Oryza sativa LOC_Os12g22030, Serine hydroxymethyltransferase [Q2QT32]

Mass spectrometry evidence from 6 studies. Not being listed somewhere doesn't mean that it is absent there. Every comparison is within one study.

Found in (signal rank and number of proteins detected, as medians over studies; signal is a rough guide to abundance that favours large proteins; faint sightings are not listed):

- seed: #230 of 6000 (1 study)
- leaf: #370 of 6200 (3 studies, 260 to 610)
- cultured cells: #540 of 1900 (1 study)
- leaf (Oryza sativa with Magnaporthe oryzae): #780 of 2300 (1 study)
- anther: #850 of 2000 (1 study)
- shoot: #1500 of 4300 (1 study)
- shoot (Oryza sativa with Rhizoctonia solani): #1600 of 4300 (1 study)

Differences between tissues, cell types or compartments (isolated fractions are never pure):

- Oryza sativa; seed vs leaf: 1.8× higher (n=3)